Title: Mus musculus Family with sequence similarity 8, member A1 (Fam8a1)

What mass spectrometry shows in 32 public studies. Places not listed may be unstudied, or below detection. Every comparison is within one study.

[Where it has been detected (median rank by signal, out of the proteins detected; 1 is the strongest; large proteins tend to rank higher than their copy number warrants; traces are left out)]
- full-grown oocytes	#2200 of 4200 (1 study)
- mini-oocytes	#2800 of 6000 (1 study)
- small intestine epithelium	#2600 of 4900 (1 study)
- kidney	#3400 of 7400 (2 studies, 3000 to 3900)
- cortex	#3600 of 6700 (1 study)
- cortical neurons	#3400 of 5400 (1 study)
- spinal cord stem cell cultures	#3300 of 4900 (1 study)
- hippocampus	#4000 of 7000 (2 studies, 3900 to 4100)
- retina	#3700 of 5800 (1 study)
- embryonic cerebral cortex	#3800 of 6200 (2 studies, 3200 to 4400)
- intestinal epithelial cells	#4500 of 7300 (1 study)
- hepatoma cells	#5300 of 8600 (1 study)
- liver	#5300 of 8000 (4 studies, 5000 to 7300)
- primary neurons	#5900 of 9200 (1 study)

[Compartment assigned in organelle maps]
- endoplasmic reticulum	cortical neurons, primary neurons

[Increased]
- activated vs naive [primary B cells from mouse lymph nodes]: quantified only in Activated control (n=3)
- LPS and IL-4 (24 h) vs naive [CD19+ B cells sorted from lymph nodes of adult C57BL/6 mice]: 2.3x (n=3)
- anti-CD40 (40 h) vs naive [B cells purified from lymph nodes of adult C57BL/6 mice]: quantified only in CD40 (n=3)
- CD3/CD28 activation for 24 h vs non-stimulated, empty vector [primary CD4+ T cells from mice transduced with an empty vector]: 1.6x (n=4)
- CD3/CD28 activation for 48 h vs non-stimulated, empty vector [primary CD4+ T cells from mice transduced with an empty vector]: 1.8x (n=4)
- CYLD-deficient vs wild-type, day 4 of reprogramming [mouse embryonic fibroblasts and early iPSC colonies during reprogramming with Yamanaka factors]: 1.7x (n=3)
- postnatal day 15 vs day 10 [oocytes isolated from mouse ovaries]: 1.7x (n=6)

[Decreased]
- 4 weeks vs 1 week of age [brain of C57BL/6J mice]: 1.5x (n=9)
- day 3 vs day 0 of reprogramming, wild-type [mouse embryonic fibroblasts and early iPSC colonies during reprogramming with Yamanaka factors]: 2.6x (n=3)
- medium from Atg7 knockout adipocytes vs medium from wild type adipocytes, both on high-fat diet [medium conditioned for 24 h by gonadal white adipose tissue adipocytes from high-fat-diet-fed mice]: 1.9x (n=4)
- treated vs untreated [ileum of mice]: quantified only in ileum untreated (n=8)
- liver-specific Uox knockout vs control [kidney of mice with hepatocyte-specific Uox deletion and control mice]: 1.5x (n=6)
- 8F mini-oocytes (day 21) vs in vivo fully grown oocytes [oocyte-like cells (mini-oocytes) induced in culture from mouse embryonic stem cells vs fully grown oocytes collected from ovaries of mice]: 1.7x (n=3)

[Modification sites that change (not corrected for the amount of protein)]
- S27 phosphorylation (Q3URQ4): BCNU and auranofin (2 h) vs untreated, both without insulin [3T3-L1 adipocytes differentiated in culture from fibroblasts]: 2.8x higher (n=4)
- S27 phosphorylation (Q3URQ4): BCNU and auranofin (2 h) vs untreated, both stimulated with insulin [3T3-L1 adipocytes differentiated in culture from fibroblasts]: 2x higher (n=4)
- S27 phosphorylation (Q3URQ4): insulin stimulation vs no insulin, both untreated [3T3-L1 adipocytes differentiated in culture from fibroblasts]: 4.2x higher (n=4)
- S27 phosphorylation (Q3URQ4): LY2090314 (100 nM, 20 min) vs DMSO [mouse 3T3-L1 adipocytes differentiated in culture]: 2.8x lower (n=4)
- S27 phosphorylation (Q3URQ4): JAK2 V617F vs wild-type JAK2, both untreated [mouse Ba/F3 pro-B cells expressing JAK2]: 2.6x higher (n=4)
- S27 phosphorylation (Q3URQ4): EPO vs untreated, wild-type JAK2 [mouse Ba/F3 pro-B cells expressing JAK2]: quantified only in WT untreated (n=4)
- S27 phosphorylation (Q3URQ4): pilocarpine-induced status epilepticus vs mock treatment, both 4 h after, diazepam given to both [hippocampus of adult male C57BL/6N mice]: 1.3x higher (n=4)
- S27 phosphorylation (Q3URQ4): 450 mOsm/l medium vs 350 mOsm/l control, both at 37 °C [quiescent primary lung fibroblasts from mice, grown to confluence in culture]: 1.4x higher (n=2)
- S31 phosphorylation (Q3URQ4): BCNU and auranofin (2 h) vs untreated, both without insulin [3T3-L1 adipocytes differentiated in culture from fibroblasts]: 4.2x higher (n=4)
- S31 phosphorylation (Q3URQ4): insulin stimulation vs no insulin, both untreated [3T3-L1 adipocytes differentiated in culture from fibroblasts]: 6.6x higher (n=4)
- S31 phosphorylation (Q3URQ4): 30 min of epiblast-like cell induction vs untreated [mouse embryonic stem cells (E14TG2a) differentiated towards epiblast-like cells]: 5.4x higher (n=4)
- S31 phosphorylation (Q3URQ4): 1 h of epiblast-like cell induction vs untreated [mouse embryonic stem cells (E14TG2a) differentiated towards epiblast-like cells]: 4.5x higher (n=4)
- S31 phosphorylation (Q3URQ4): pilocarpine-induced status epilepticus vs mock treatment, both 4 h after, diazepam given to both [hippocampus of adult male C57BL/6N mice]: 1.3x higher (n=4)
- S45 phosphorylation (Q3URQ4): BCNU and auranofin (2 h) vs untreated, both stimulated with insulin [3T3-L1 adipocytes differentiated in culture from fibroblasts]: 1.6x higher (n=4)
- S45 phosphorylation (Q3URQ4): insulin stimulation vs no insulin, both untreated [3T3-L1 adipocytes differentiated in culture from fibroblasts]: 4.2x higher (n=4)
- S45 phosphorylation (Q3URQ4): insulin (100 nM, 10 min) vs no insulin, in control cells [mouse 3T3-L1 adipocytes differentiated in culture]: 2.1x higher (n=6)
- S45 phosphorylation (Q3URQ4): insulin (100 nM, 10 min) vs no insulin, in dexamethasone-treated cells [mouse 3T3-L1 adipocytes differentiated in culture]: 2x higher (n=4)
- S45 phosphorylation (Q3URQ4): insulin (100 nM, 10 min) vs no insulin, in MPQ-treated cells [mouse 3T3-L1 adipocytes differentiated in culture]: 2.1x higher (n=4)
- S45 phosphorylation (Q3URQ4): insulin (100 nM, 10 min) vs no insulin, in antimycin A-treated cells [mouse 3T3-L1 adipocytes differentiated in culture]: 1.9x higher (n=4); this study has 4 more such comparisons
- S45 phosphorylation (Q3URQ4): 30 min of epiblast-like cell induction vs untreated [mouse embryonic stem cells (E14TG2a) differentiated towards epiblast-like cells]: 3.6x higher (n=4)
- S45 phosphorylation (Q3URQ4): 1 h of epiblast-like cell induction vs untreated [mouse embryonic stem cells (E14TG2a) differentiated towards epiblast-like cells]: 3.2x higher (n=4)
- T35 phosphorylation (Q3URQ4): dexamethasone vs untreated, both unstimulated [mouse 3T3-L1 adipocytes differentiated in culture]: 6.5x lower (n=4)
- T35 phosphorylation (Q3URQ4): TNF vs untreated, both unstimulated [mouse 3T3-L1 adipocytes differentiated in culture]: 2.6x lower (n=4)
- T70 phosphorylation (Q3URQ4): insulin stimulation vs no insulin, both untreated [3T3-L1 adipocytes differentiated in culture from fibroblasts]: 2.2x higher (n=4)